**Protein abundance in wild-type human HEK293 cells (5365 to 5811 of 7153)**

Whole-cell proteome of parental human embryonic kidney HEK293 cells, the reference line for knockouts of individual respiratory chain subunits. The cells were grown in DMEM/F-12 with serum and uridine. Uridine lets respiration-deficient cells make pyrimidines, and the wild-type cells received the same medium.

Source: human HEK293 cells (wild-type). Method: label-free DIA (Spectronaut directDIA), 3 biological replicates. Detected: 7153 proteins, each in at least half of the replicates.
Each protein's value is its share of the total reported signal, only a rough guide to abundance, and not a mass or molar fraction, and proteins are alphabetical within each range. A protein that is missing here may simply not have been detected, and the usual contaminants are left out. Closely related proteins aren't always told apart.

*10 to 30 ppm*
- AGO1 (Protein argonaute-1) [Q9UL18]
- APC (Adenomatous polyposis coli protein) [P25054]
- ASRGL1 (Isoaspartyl peptidase/L-asparaginase) [Q7L266]
- ATL1 (Atlastin-1) [Q8WXF7]
- B3GNT2 (N-acetyllactosaminide beta-1,3-N-acetylglucosaminyltransferase 2) [Q9NY97]
- BACE1 (Beta-secretase 1) [P56817]
- BSDC1 (BSD domain-containing protein 1) [Q9NW68]
- CDK8 (Cyclin-dependent kinase 8) [P49336]
- CEBPA (CCAAT/enhancer-binding protein alpha) [P49715]
- CGNL1 (Cingulin-like protein 1) [Q0VF96]
- CNOT7 (CCR4-NOT transcription complex subunit 7) [Q9UIV1]
- CORO1A (Coronin-1A) [P31146]
- CSNK1G2 (Casein kinase I isoform gamma-2) [P78368]
- CTDP1 (RNA polymerase II subunit A C-terminal domain phosphatase) [Q9Y5B0]
- CTU1 (Cytoplasmic tRNA 2-thiolation protein 1) [Q7Z7A3]
- CYTH1 (Cytohesin-1) [Q15438]
- D2HGDH (D-2-hydroxyglutarate dehydrogenase, mitochondrial) [Q8N465]
- DBR1 (Lariat debranching enzyme) [Q9UK59]
- DNMBP (Dynamin-binding protein) [Q6XZF7]
- DOT1L (Histone-lysine N-methyltransferase, H3 lysine-79 specific) [Q8TEK3]
- DVL3 (Segment polarity protein dishevelled homolog DVL-3) [Q92997]
- EMC9 (ER membrane protein complex subunit 9) [Q9Y3B6]
- EPHB4 (Ephrin type-B receptor 4) [P54760]
- FBXO11 (F-box only protein 11) [Q86XK2]
- FBXO28 (F-box only protein 28) [Q9NVF7]
- FIS1 (Mitochondrial fission 1 protein) [Q9Y3D6]
- FKRP (Ribitol 5-phosphate transferase FKRP) [Q9H9S5]
- FTH1 (Ferritin heavy chain) [P02794]
- GALE (UDP-glucose 4-epimerase) [Q14376]
- GPN3 (GPN-loop GTPase 3) [Q9UHW5]
- GPRIN1 (G protein-regulated inducer of neurite outgrowth 1) [Q7Z2K8]
- GSKIP (GSK3B-interacting protein) [Q9P0R6]
- HEATR5B (HEAT repeat-containing protein 5B) [Q9P2D3]
- HMGN2 (Non-histone chromosomal protein HMG-17) [P05204]
- HMGN5 (High mobility group nucleosome-binding domain-containing protein 5) [P82970]
- HSF1 (Heat shock factor protein 1) [Q00613]
- INTS11 (Integrator complex subunit 11) [Q5TA45]
- KLHL7 (Kelch-like protein 7) [Q8IXQ5]
- KMT2D (Histone-lysine N-methyltransferase 2D) [O14686]
- LAMA5 (Laminin subunit alpha-5) [O15230]
- LGALS8 (Galectin-8) [O00214]
- LIFR (Leukemia inhibitory factor receptor) [P42702]
- LRP11 (Low-density lipoprotein receptor-related protein 11) [Q86VZ4]
- METTL2A (tRNA N(3)-cytidine methyltransferase METTL2A) [Q96IZ6]
- MGMT (Methylated-DNA--protein-cysteine methyltransferase) [P16455]
- MYH14 (Myosin-14) [Q7Z406]
- NAA40 (N-alpha-acetyltransferase 40) [Q86UY6]
- NFKB1 (Nuclear factor NF-kappa-B p105 subunit) [P19838]
- NHSL1 (NHS-like protein 1) [Q5SYE7]
- NRP1 (Neuropilin-1) [O14786]
- OFD1 (Centriole and centriolar satellite protein OFD1) [O75665]
- P4HTM (Transmembrane prolyl 4-hydroxylase) [Q9NXG6]
- PAGR1 (PAXIP1-associated glutamate-rich protein 1) [Q9BTK6]
- PANK2 (Pantothenate kinase 2, mitochondrial) [Q9BZ23]
- PBX2 (Pre-B-cell leukemia transcription factor 2) [P40425]
- PGGT1B (Geranylgeranyl transferase type-1 subunit beta) [P53609]
- PHACTR2 (Phosphatase and actin regulator 2) [O75167]
- PHKA1 (Phosphorylase b kinase regulatory subunit alpha, skeletal muscle isoform) [P46020]
- PLPP6 (Polyisoprenoid diphosphate/phosphate phosphohydrolase PLPP6) [Q8IY26]
- POMK (Protein O-mannose kinase) [Q9H5K3]
- PPP1R12C (Protein phosphatase 1 regulatory subunit 12C) [Q9BZL4]
- PRPF39 (Pre-mRNA-processing factor 39) [Q86UA1]
- PTPN14 (Tyrosine-protein phosphatase non-receptor type 14) [Q15678]
- PUSL1 (tRNA pseudouridine synthase-like 1) [Q8N0Z8]
- PWWP3A (PWWP domain-containing DNA repair factor 3A) [Q2TAK8]
- Q6ZSR9 (Uncharacterized protein FLJ45252)
- RAB29 (Ras-related protein Rab-7L1) [O14966]
- RAB2B (Ras-related protein Rab-2B) [Q8WUD1]
- RASA1 (Ras GTPase-activating protein 1) [P20936]
- RBIS (Ribosomal biogenesis factor) [Q8N0T1]
- RIC8B (Chaperone Ric-8B) [Q9NVN3]
- RNF14 (E3 ubiquitin-protein ligase RNF14) [Q9UBS8]
- ROR2 (Tyrosine-protein kinase transmembrane receptor ROR2) [Q01974]
- RPP40 (Ribonuclease P protein subunit p40) [O75818]
- RTN4R (Reticulon-4 receptor) [Q9BZR6]
- SARM1 (NAD(+) hydrolase SARM1) [Q6SZW1]
- SLC23A2 (Solute carrier family 23 member 2) [Q9UGH3]
- SLC38A10 (Solute carrier family 38 member 10) [Q9HBR0]
- SLC38A9 (Neutral amino acid transporter 9) [Q8NBW4]
- SNAP47 (Synaptosomal-associated protein 47) [Q5SQN1]
- SORBS2 (Sorbin and SH3 domain-containing protein 2) [O94875]
- SRSF8 (Serine/arginine-rich splicing factor 8) [Q9BRL6]
- SS18 (Protein SSXT) [Q15532]
- TCEA2 (Transcription elongation factor A protein 2) [Q15560]
- TLE5 (TLE family member 5) [Q08117]
- TNRC6B (Trinucleotide repeat-containing gene 6B protein) [Q9UPQ9]
- TRUB2 (Pseudouridylate synthase TRUB2, mitochondrial) [O95900]
- TSC22D4 (TSC22 domain family protein 4) [Q9Y3Q8]
- TSEN2 (tRNA-splicing endonuclease subunit Sen2) [Q8NCE0]
- TTC39C (Tetratricopeptide repeat protein 39C) [Q8N584]
- UACA (Uveal autoantigen with coiled-coil domains and ankyrin repeats) [Q9BZF9]
- UBAC1 (Ubiquitin-associated domain-containing protein 1) [Q9BSL1]
- UNC119 (Protein unc-119 homolog A) [Q13432]
- VIPAS39 (Spermatogenesis-defective protein 39 homolog) [Q9H9C1]
- WDR41 (WD repeat-containing protein 41) [Q9HAD4]
- WWP1 (NEDD4-like E3 ubiquitin-protein ligase WWP1) [Q9H0M0]
- ZBTB7A (Zinc finger and BTB domain-containing protein 7A) [O95365]
- ZCCHC7 (Zinc finger CCHC domain-containing protein 7) [Q8N3Z6]
- ZNF320 (Zinc finger protein 320) [A2RRD8]
- ZNF516 (Zinc finger protein 516) [Q92618]

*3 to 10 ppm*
- ABHD17B (Alpha/beta hydrolase domain-containing protein 17B) [Q5VST6]
- ADARB1 (Double-stranded RNA-specific editase 1) [P78563]
- AHNAK2 (Protein AHNAK2) [Q8IVF2]
- AKAP10 (A-kinase anchor protein 10, mitochondrial) [O43572]
- AKT1 (RAC-alpha serine/threonine-protein kinase) [P31749]
- AKT3 (RAC-gamma serine/threonine-protein kinase) [Q9Y243]
- AKTIP (AKT-interacting protein) [Q9H8T0]
- ALKBH4 (Alpha-ketoglutarate-dependent dioxygenase alkB homolog 4) [Q9NXW9]
- AP1G2 (AP-1 complex subunit gamma-like 2) [O75843]
- ARFGEF3 (Brefeldin A-inhibited guanine nucleotide-exchange protein 3) [Q5TH69]
- ARHGAP21 (Rho GTPase-activating protein 21) [Q5T5U3]
- ARL14EP (ARL14 effector protein) [Q8N8R7]
- ARMC8 (Armadillo repeat-containing protein 8) [Q8IUR7]
- ARMC9 (LisH domain-containing protein ARMC9) [Q7Z3E5]
- ARRDC1 (Arrestin domain-containing protein 1) [Q8N5I2]
- ASB3 (Ankyrin repeat and SOCS box protein 3) [Q9Y575]
- ATAT1 (Alpha-tubulin N-acetyltransferase 1) [Q5SQI0]
- ATE1 (Arginyl-tRNA--protein transferase 1) [O95260]
- ATF3 (Cyclic AMP-dependent transcription factor ATF-3) [P18847]
- ATG101 (Autophagy-related protein 101) [Q9BSB4]
- ATG13 (Autophagy-related protein 13) [O75143]
- ATM (Serine-protein kinase ATM) [Q13315]
- ATXN1L (Ataxin-1-like) [P0C7T5]
- AXIN1 (Axin-1) [O15169]
- BCAP29 (B-cell receptor-associated protein 29) [Q9UHQ4]
- BCAR1 (Breast cancer anti-estrogen resistance protein 1) [P56945]
- BCL11A (BCL11 transcription factor A) [Q9H165]
- BLTP3B (Bridge-like lipid transfer protein family member 3B) [A0JNW5]
- BMP2K (BMP-2-inducible protein kinase) [Q9NSY1]
- BORCS7 (BLOC-1-related complex subunit 7) [Q96B45]
- BRCA1 (Breast cancer type 1 susceptibility protein) [P38398]
- BRD7 (Bromodomain-containing protein 7) [Q9NPI1]
- BRD9 (Bromodomain-containing protein 9) [Q9H8M2]
- BRWD1 (Bromodomain and WD repeat-containing protein 1) [Q9NSI6]
- C11orf54 (Ester hydrolase C11orf54) [Q9H0W9]
- C19orf12 (Protein C19orf12) [Q9NSK7]
- C1GALT1C1 (C1GALT1-specific chaperone 1) [Q96EU7]
- C1orf43 (Protein C1orf43) [Q9BWL3]
- C2CD2 (C2 domain-containing protein 2) [Q9Y426]
- C2CD2L (Phospholipid transfer protein C2CD2L) [O14523]
- C3 (Complement C3) [P01024]
- CAPN7 (Calpain-7) [Q9Y6W3]
- CCDC127 (Coiled-coil domain-containing protein 127) [Q96BQ5]
- CCPG1 (Cell cycle progression protein 1) [Q9ULG6]
- CD44 (CD44 antigen) [P16070]
- CD99L2 (CD99 antigen-like protein 2) [Q8TCZ2]
- CDAN1 (Codanin-1) [Q8IWY9]
- CDK5RAP1 (Mitochondrial tRNA methylthiotransferase CDK5RAP1) [Q96SZ6]
- CENPQ (Centromere protein Q) [Q7L2Z9]
- CEP85 (Centrosomal protein of 85 kDa) [Q6P2H3]
- CFAP97 (Cilia- and flagella-associated protein 97) [Q9P2B7]
- CHN1 (N-chimaerin) [P15882]
- CHSY1 (Chondroitin sulfate synthase 1) [Q86X52]
- CIC (Protein capicua homolog) [Q96RK0]
- CLCN7 (H(+)/Cl(-) exchange transporter 7) [P51798]
- CLDND1 (Claudin domain-containing protein 1) [Q9NY35]
- CLK2 (Dual specificity protein kinase CLK2) [P49760]
- CLK4 (Dual specificity protein kinase CLK4) [Q9HAZ1]
- CLSTN1 (Calsyntenin-1) [O94985]
- CMTM6 (CKLF-like MARVEL transmembrane domain-containing protein 6) [Q9NX76]
- CNNM1 (Metal transporter CNNM1) [Q9NRU3]
- CNOT4 (CCR4-NOT transcription complex subunit 4) [O95628]
- COBL (Protein cordon-bleu) [O75128]
- COL18A1 (Collagen type XVIII alpha 1 chain) [A0AAG2UXZ5]
- CRABP1 (Cellular retinoic acid-binding protein 1) [P29762]
- CRCP (DNA-directed RNA polymerase III subunit RPC9) [O75575]
- CROT (Peroxisomal carnitine O-octanoyltransferase) [Q9UKG9]
- CTSH (Pro-cathepsin H) [P09668]
- CUEDC2 (CUE domain-containing protein 2) [Q9H467]
- CWF19L2 (CWF19-like protein 2) [Q2TBE0]
- CXCL16 (C-X-C motif chemokine 16) [Q9H2A7]
- CYB561D2 (Transmembrane reductase CYB561D2) [O14569]
- DAGLB (Diacylglycerol lipase-beta) [Q8NCG7]
- DCAF11 (DDB1- and CUL4-associated factor 11) [Q8TEB1]
- DCAF5 (DDB1- and CUL4-associated factor 5) [Q96JK2]
- DCLK1 (Serine/threonine-protein kinase DCLK1) [O15075]
- DCP1A (mRNA-decapping enzyme 1A) [Q9NPI6]
- DCP1B (mRNA-decapping enzyme 1B) [Q8IZD4]
- DDHD1 (Phospholipase DDHD1) [Q8NEL9]
- DECR1 (2,4-dienoyl-CoA reductase [(3E)-enoyl-CoA-producing], mitochondrial) [Q16698]
- DENND4C (DENN domain-containing protein 4C) [Q5VZ89]
- DHDDS (Dehydrodolichyl diphosphate synthase complex subunit DHDDS) [Q86SQ9]
- DHRS3 (Short-chain dehydrogenase/reductase 3) [O75911]
- DHX35 (Probable ATP-dependent RNA helicase DHX35) [Q9H5Z1]
- DIPK1B (Divergent protein kinase domain 1B) [Q5VUD6]
- DLG3 (Disks large homolog 3) [Q92796]
- DNAJB14 (DnaJ homolog subfamily B member 14) [Q8TBM8]
- DNLZ (DNL-type zinc finger protein) [Q5SXM8]
- DOLPP1 (Dolichyldiphosphatase 1) [Q86YN1]
- DSN1 (Kinetochore-associated protein DSN1 homolog) [Q9H410]
- EAPP (E2F-associated phosphoprotein) [Q56P03]
- EFNB2 (Ephrin-B2) [P52799]
- EHHADH (Peroxisomal bifunctional enzyme) [Q08426]
- EMSY (BRCA2-interacting transcriptional repressor EMSY) [Q7Z589]
- EPM2AIP1 (EPM2A-interacting protein 1) [Q7L775]
- ERICH5 (Glutamate-rich protein 5) [Q6P6B1]
- EXO1 (Exonuclease 1) [Q9UQ84]
- EYA3 (Protein phosphatase EYA3) [Q99504]
- F8A1 (40-kDa huntingtin-associated protein) [P23610]
- FAM120C (Constitutive coactivator of PPAR-gamma-like protein 2) [Q9NX05]
- FAM171A1 (Protein FAM171A1) [Q5VUB5]
- FAM193B (Protein FAM193B) [Q96PV7]
- FAM98C (Protein FAM98C) [Q17RN3]
- FARP2 (FERM, ARHGEF and pleckstrin domain-containing protein 2) [O94887]
- FAT1 (Protocadherin Fat 1) [Q14517]
- FBN2 (Fibrillin-2) [P35556]
- FBXW9 (F-box/WD repeat-containing protein 9) [Q5XUX1]
- FHIP2A (FHF complex subunit HOOK interacting protein 2A) [Q5W0V3]
- FHIT (Bis(5'-adenosyl)-triphosphatase) [P49789]
- FHL2 (Four and a half LIM domains protein 2) [Q14192]
- FIBP (Acidic fibroblast growth factor intracellular-binding protein) [O43427]
- FRYL (Protein furry homolog-like) [O94915]
- GALC (Galactocerebrosidase) [P54803]
- GDAP2 (Ganglioside-induced differentiation-associated protein 2) [Q9NXN4]
- GINM1 (Glycoprotein integral membrane protein 1) [Q9NU53]
- GIT2 (ARF GTPase-activating protein GIT2) [Q14161]
- GLCCI1 (Glucocorticoid-induced transcript 1 protein) [Q86VQ1]
- GLIPR2 (Golgi-associated plant pathogenesis-related protein 1) [Q9H4G4]
- GLTP (Glycolipid transfer protein) [Q9NZD2]
- GNE (Bifunctional UDP-N-acetylglucosamine 2-epimerase/N-acetylmannosamine kinase) [Q9Y223]
- GPN2 (GPN-loop GTPase 2) [Q9H9Y4]
- GPR107 (Protein GPR107) [Q5VW38]
- GSTA4 (Glutathione S-transferase A4) [O15217]
- GTPBP2 (GTP-binding protein 2) [Q9BX10]
- HACD2 (Very-long-chain (3R)-3-hydroxyacyl-CoA dehydratase 2) [Q6Y1H2]
- HAUS8 (HAUS augmin-like complex subunit 8) [Q9BT25]
- HDAC3 (Histone deacetylase 3) [O15379]
- HERC1 (Probable E3 ubiquitin-protein ligase HERC1) [Q15751]
- HERC4 (Probable E3 ubiquitin-protein ligase HERC4) [Q5GLZ8]
- HGSNAT (Heparan-alpha-glucosaminide N-acetyltransferase) [Q68CP4]
- HMMR (Hyaluronan mediated motility receptor) [O75330]
- HOMER2 (Homer protein homolog 2) [Q9NSB8]
- HOXC13 (Homeobox protein Hox-C13) [P31276]
- HSPA6 (Heat shock 70 kDa protein 6) [P17066]
- ING5 (Inhibitor of growth protein 5) [Q8WYH8]
- INPP1 (Inositol polyphosphate 1-phosphatase) [P49441]
- INTS6 (Integrator complex subunit 6) [Q9UL03]
- INTS8 (Integrator complex subunit 8) [Q75QN2]
- IPO13 (Importin-13) [O94829]
- IQSEC1 (IQ motif and SEC7 domain-containing protein 1) [Q6DN90]
- IREB2 (Iron-responsive element-binding protein 2) [P48200]
- ISL2 (Insulin gene enhancer protein ISL-2) [Q96A47]
- ITGA8 (Integrin alpha-8) [P53708]
- IVNS1ABP (Influenza virus NS1A-binding protein) [Q9Y6Y0]
- JAG1 (Protein jagged-1) [P78504]
- JMY (Junction-mediating and -regulatory protein) [Q8N9B5]
- KAT2A (Histone acetyltransferase KAT2A) [Q92830]
- KAT5 (Histone acetyltransferase KAT5) [Q92993]
- KIAA0930 (Uncharacterized protein KIAA0930) [Q6ICG6]
- KIAA1143 (Uncharacterized protein KIAA1143) [Q96AT1]
- KIF1B (Kinesin-like protein KIF1B) [O60333]
- KLHDC4 (Kelch domain-containing protein 4) [Q8TBB5]
- LIMD1 (LIM domain-containing protein 1) [Q9UGP4]
- LMBR1 (Limb region 1 protein homolog) [Q8WVP7]
- LONRF2 (LON peptidase N-terminal domain and RING finger protein 2) [Q1L5Z9]
- LRCH3 (DISP complex protein LRCH3) [Q96II8]
- LRCH4 (Leucine-rich repeat and calponin homology domain-containing protein 4) [O75427]
- LRIF1 (Ligand-dependent nuclear receptor-interacting factor 1) [Q5T3J3]
- LRIG1 (Leucine-rich repeats and immunoglobulin-like domains protein 1) [Q96JA1]
- LRRC8E (Volume-regulated anion channel subunit LRRC8E) [Q6NSJ5]
- LXN (Latexin) [Q9BS40]
- LZTS2 (Leucine zipper putative tumor suppressor 2) [Q9BRK4]
- MAGI1 (Membrane-associated guanylate kinase, WW and PDZ domain-containing protein 1) [Q96QZ7]
- MANEA (Glycoprotein endo-alpha-1,2-mannosidase) [Q5SRI9]
- MAPKAPK3 (MAP kinase-activated protein kinase 3) [Q16644]
- MAPT (Microtubule-associated protein tau) [P10636]
- MBOAT2 (Membrane-bound glycerophospholipid O-acyltransferase 2) [Q6ZWT7]
- MCRS1 (Microspherule protein 1) [Q96EZ8]
- MED19 (Mediator of RNA polymerase II transcription subunit 19) [A0JLT2]
- MED21 (Mediator of RNA polymerase II transcription subunit 21) [Q13503]
- MED25 (Mediator of RNA polymerase II transcription subunit 25) [Q71SY5]
- MED30 (Mediator of RNA polymerase II transcription subunit 30) [Q96HR3]
- MED8 (Mediator of RNA polymerase II transcription subunit 8) [Q96G25]
- MGAT1 (Alpha-1,3-mannosyl-glycoprotein 2-beta-N-acetylglucosaminyltransferase) [P26572]
- MIS18BP1 (Mis18-binding protein 1) [Q6P0N0]
- MLKL (Mixed lineage kinase domain-like protein) [Q8NB16]
- MLLT6 (Protein AF-17) [P55198]
- MLST8 (Target of rapamycin complex subunit LST8) [Q9BVC4]
- MOCS3 (Adenylyltransferase and sulfurtransferase MOCS3) [O95396]
- MON1B (Vacuolar fusion protein MON1 homolog B) [Q7L1V2]
- MRPL51 (Large ribosomal subunit protein mL51) [Q4U2R6]
- MTFR1 (Mitochondrial fission regulator 1) [Q15390]
- MTMR9 (Myotubularin-related protein 9) [Q96QG7]
- MTNAP1 (Mitochondrial nucleoid-associated protein 1) [Q9BSJ5]
- MVK (Mevalonate kinase) [Q03426]
- NARF (Nuclear prelamin A recognition factor) [Q9UHQ1]
- NCOR2 (Nuclear receptor corepressor 2) [Q9Y618]
- NCS1 (Neuronal calcium sensor 1) [P62166]
- NDUFAF6 (NADH dehydrogenase (ubiquinone) complex I, assembly factor 6) [Q330K2]
- NEXN (Nexilin) [Q0ZGT2]
- NFKBIL1 (NF-kappa-B inhibitor-like protein 1) [Q9UBC1]
- NHLRC3 (NHL repeat-containing protein 3) [Q5JS37]
- NHSL3 (NHS-like protein 3) [Q9P206]
- NKAPD1 (Uncharacterized protein NKAPD1) [Q6ZUT1]
- NOTCH1 (Neurogenic locus notch homolog protein 1) [P46531]
- NQO2 (Ribosyldihydronicotinamide dehydrogenase [quinone]) [P16083]
- NRDE2 (Nuclear exosome regulator NRDE2) [Q9H7Z3]
- NUS1 (Dehydrodolichyl diphosphate synthase complex subunit NUS1) [Q96E22]
- OARD1 (ADP-ribose glycohydrolase OARD1) [Q9Y530]
- OIP5 (Protein Mis18-beta) [O43482]
- OMA1 (Metalloendopeptidase OMA1, mitochondrial) [Q96E52]
- ORC1 (Origin recognition complex subunit 1) [Q13415]
- ORC5 (Origin recognition complex subunit 5) [O43913]
- OSBPL10 (Oxysterol-binding protein-related protein 10) [Q9BXB5]
- OSBPL6 (Oxysterol-binding protein-related protein 6) [Q9BZF3]
- PATZ1 (POZ-, AT hook-, and zinc finger-containing protein 1) [Q9HBE1]
- PAX6 (Paired box protein Pax-6) [P26367]
- PAXIP1 (PAX-interacting protein 1) [Q6ZW49]
- PBX1 (Pre-B-cell leukemia transcription factor 1) [P40424]
- PDE3B (cGMP-inhibited 3',5'-cyclic phosphodiesterase 3B) [Q13370]
- PECR (Peroxisomal trans-2-enoyl-CoA reductase) [Q9BY49]
- PEDS1 (Plasmanylethanolamine desaturase 1) [A5PLL7]
- PEX10 (Peroxisome biogenesis factor 10) [O60683]
- PEX12 (Peroxisome assembly protein 12) [O00623]
- PI4KB (Phosphatidylinositol 4-kinase beta) [Q9UBF8]
- PIGX (GPI alpha-1,4-mannosyltransferase I, stabilizing subunit) [Q8TBF5]
- PIKFYVE (1-phosphatidylinositol 3-phosphate 5-kinase) [Q9Y2I7]
- PIP4K2B (Phosphatidylinositol 5-phosphate 4-kinase type-2 beta) [P78356]
- PIP4P2 (Type 2 phosphatidylinositol 4,5-bisphosphate 4-phosphatase) [Q8N4L2]
- PIR (Pirin) [O00625]
- PLA2G4A (Cytosolic phospholipase A2) [P47712]
- PLCD3 (1-phosphatidylinositol 4,5-bisphosphate phosphodiesterase delta-3) [Q8N3E9]
- PLEKHH3 (Pleckstrin homology domain-containing family H member 3) [Q7Z736]
- POU3F2 (POU domain, class 3, transcription factor 2) [P20265]
- PPM1L (Protein phosphatase 1L) [Q5SGD2]
- PPP1R13B (Apoptosis-stimulating of p53 protein 1) [Q96KQ4]
- PPP3CB (Serine/threonine-protein phosphatase 2B catalytic subunit beta isoform) [P16298]
- PPTC7 (Protein phosphatase PTC7 homolog) [Q8NI37]
- PRKD1 (Serine/threonine-protein kinase D1) [Q15139]
- PRKRIP1 (PRKR-interacting protein 1) [Q9H875]
- PTBP2 (Polypyrimidine tract-binding protein 2) [Q9UKA9]
- PXK (PX domain-containing protein kinase-like protein) [Q7Z7A4]
- QPRT (Nicotinate-nucleotide pyrophosphorylase [carboxylating]) [Q15274]
- RAB39A (Ras-related protein Rab-39A) [Q14964]
- RAB6B (Ras-related protein Rab-6B) [Q9NRW1]
- RAD51 (DNA repair protein RAD51 homolog 1) [Q06609]
- RAP2A (Ras-related protein Rap-2a) [P10114]
- RASAL2 (Ras GTPase-activating protein nGAP) [Q9UJF2]
- RB1CC1 (RB1-inducible coiled-coil protein 1) [Q8TDY2]
- RBM38 (RNA-binding protein 38) [Q9H0Z9]
- RBPMS (RNA-binding protein with multiple splicing) [Q93062]
- RDH10 (Retinol dehydrogenase 10) [Q8IZV5]
- REEP3 (Receptor expression-enhancing protein 3) [Q6NUK4]
- REEP6 (Receptor expression-enhancing protein 6) [Q96HR9]
- REL (Proto-oncogene c-Rel) [Q04864]
- RFX5 (DNA-binding protein RFX5) [P48382]
- RNF113A (E3 ubiquitin-protein ligase RNF113A) [O15541]
- RNF181 (E3 ubiquitin-protein ligase RNF181) [Q9P0P0]
- RNF31 (E3 ubiquitin-protein ligase RNF31) [Q96EP0]
- RPL26L1 (Ribosomal protein uL24-like) [Q9UNX3]
- RPUSD4 (Pseudouridylate synthase RPUSD4, mitochondrial) [Q96CM3]
- RTN4RL2 (Reticulon-4 receptor-like 2) [Q86UN3]
- SALL1 (Sal-like protein 1) [Q9NSC2]
- SAP30L (Histone deacetylase complex subunit SAP30L) [Q9HAJ7]
- SCARF2 (Scavenger receptor class F member 2) [Q96GP6]
- SCNM1 (Sodium channel modifier 1) [Q9BWG6]
- SENP8 (Sentrin-specific protease 8) [Q96LD8]
- SEPTIN10 (Septin-10) [Q9P0V9]
- SETDB1 (Histone-lysine N-methyltransferase SETDB1) [Q15047]
- SH3PXD2B (SH3 and PX domain-containing protein 2B) [A1X283]
- SHC1 (SHC-transforming protein 1) [P29353]
- SHCBP1 (SHC SH2 domain-binding protein 1) [Q8NEM2]
- SIMC1 (SUMO-interacting motif-containing protein 1) [Q8NDZ2]
- SKI (Ski oncogene) [P12755]
- SLC20A2 (Sodium-dependent phosphate transporter 2) [Q08357]
- SLC25A15 (Mitochondrial ornithine transporter 1) [Q9Y619]
- SLC25A20 (Mitochondrial carnitine/acylcarnitine carrier protein) [O43772]
- SLC25A40 (Mitochondrial glutathione transporter SLC25A40) [Q8TBP6]
- SLC26A2 (Sulfate transporter) [P50443]
- SLC27A5 (Long-chain fatty acid transport protein 5) [Q9Y2P5]
- SLC30A6 (Zinc transporter 6) [Q6NXT4]
- SLC35B1 (Solute carrier family 35 member B1) [P78383]
- SLC38A7 (Sodium-coupled neutral amino acid transporter 7) [Q9NVC3]
- SLC4A4 (Electrogenic sodium bicarbonate cotransporter 1) [Q9Y6R1]
- SLC5A3 (Sodium/myo-inositol cotransporter) [P53794]
- SLC7A6 (Y+L amino acid transporter 2) [Q92536]
- SLC9A6 (Sodium/hydrogen exchanger 6) [Q92581]
- SNX15 (Sorting nexin-15) [Q9NRS6]
- SPARC (SPARC) [P09486]
- SPIRE1 (Protein spire homolog 1) [Q08AE8]
- STAG1 (Cohesin subunit SA-1) [Q8WVM7]
- STBD1 (Starch-binding domain-containing protein 1) [O95210]
- SYNM (Synemin) [O15061]
- TADA1 (Transcriptional adapter 1) [Q96BN2]
- TAF12 (Transcription initiation factor TFIID subunit 12) [Q16514]
- TAF5 (Transcription initiation factor TFIID subunit 5) [Q15542]
- TAF6 (Transcription initiation factor TFIID subunit 6) [P49848]
- TANGO6 (Transport and Golgi organization protein 6 homolog) [Q9C0B7]
- TASOR2 (Protein TASOR 2) [Q5VWN6]
- TATDN3 (Deoxyribonuclease TATDN3) [Q17R31]
- TBC1D20 (TBC1 domain family member 20) [Q96BZ9]
- TBPL1 (TATA box-binding protein-like 1) [P62380]
- TFDP1 (Transcription factor Dp-1) [Q14186]
- TGOLN2 (Trans-Golgi network integral membrane protein 2) [O43493]
- THAP12 (52 kDa repressor of the inhibitor of the protein kinase) [O43422]
- TIMP1 (Metalloproteinase inhibitor 1) [P01033]
- TMEM132A (Transmembrane protein 132A) [Q24JP5]
- TMEM14C (Transmembrane protein 14C) [Q9P0S9]
- TNIK (TRAF2 and NCK-interacting protein kinase) [Q9UKE5]
- TRAFD1 (TRAF-type zinc finger domain-containing protein 1) [O14545]
- TRAPPC2L (Trafficking protein particle complex subunit 2-like protein) [Q9UL33]
- TRIM32 (E3 ubiquitin-protein ligase TRIM32) [Q13049]
- TRIO (Triple functional domain protein) [O75962]
- TRMT61B (tRNA (adenine(58)-N(1))-methyltransferase, mitochondrial) [Q9BVS5]
- TRPS1 (Zinc finger transcription factor Trps1) [Q9UHF7]
- TSC1 (Hamartin) [Q92574]
- TSPAN6 (Tetraspanin-6) [O43657]
- TTI1 (TELO2-interacting protein 1 homolog) [O43156]
- TUBGCP6 (Gamma-tubulin complex component 6) [Q96RT7]
- TUT4 (Terminal uridylyltransferase 4) [Q5TAX3]
- TWNK (Twinkle mtDNA helicase) [Q96RR1]
- UBE2J2 (Ubiquitin-conjugating enzyme E2 J2) [Q8N2K1]
- UCKL1 (Uridine-cytidine kinase-like 1) [Q9NWZ5]
- USP28 (Ubiquitin carboxyl-terminal hydrolase 28) [Q96RU2]
- USP33 (Ubiquitin carboxyl-terminal hydrolase 33) [Q8TEY7]
- UST (Uronyl 2-sulfotransferase) [Q9Y2C2]
- UXS1 (UDP-glucuronic acid decarboxylase 1) [Q8NBZ7]
- VAMP4 (Vesicle-associated membrane protein 4) [O75379]
- VCPIP1 (Deubiquitinating protein VCPIP1) [Q96JH7]
- VPS11 (Vacuolar protein sorting-associated protein 11 homolog) [Q9H270]
- VPS37C (Vacuolar protein sorting-associated protein 37C) [A5D8V6]
- WDR37 (WD repeat-containing protein 37) [Q9Y2I8]
- WDR81 (WD repeat-containing protein 81) [Q562E7]
- WDR89 (WD repeat-containing protein 89) [Q96FK6]
- WDR91 (WD repeat-containing protein 91) [A4D1P6]
- WLS (Protein wntless homolog) [Q5T9L3]
- XPA (DNA repair protein complementing XP-A cells) [P23025]
- XRCC3 (DNA repair protein XRCC3) [O43542]
- YEATS2 (YEATS domain-containing protein 2) [Q9ULM3]
- ZC3H7A (Zinc finger CCCH domain-containing protein 7A) [Q8IWR0]
- ZDHHC17 (Palmitoyltransferase ZDHHC17) [Q8IUH5]
- ZDHHC5 (Palmitoyltransferase ZDHHC5) [Q9C0B5]
- ZFC3H1 (Zinc finger C3H1 domain-containing protein) [O60293]
- ZFP36L2 (mRNA decay activator protein ZFP36L2) [P47974]
- ZFP64 (Zinc finger protein 64) [Q9NTW7]
- ZFX (Zinc finger X-chromosomal protein) [P17010]
- ZHX2 (Zinc fingers and homeoboxes protein 2) [Q9Y6X8]
- ZNF143 (Zinc finger protein 143) [P52747]
- ZNF227 (Zinc finger protein 227) [Q86WZ6]
- ZNF281 (Zinc finger protein 281) [Q9Y2X9]
- ZNF292 (Zinc finger protein 292) [O60281]
- ZNF385A (Zinc finger protein 385A) [Q96PM9]
- ZNF629 (Zinc finger protein 629) [Q9UEG4]
- ZNF770 (Zinc finger protein 770) [Q6IQ21]
- ZNF787 (Zinc finger protein 787) [Q6DD87]
- ZNF8 (Zinc finger protein 8) [P17098]
- ZWINT (Outer kinetochore KNL1 complex subunit ZWINT) [O95229]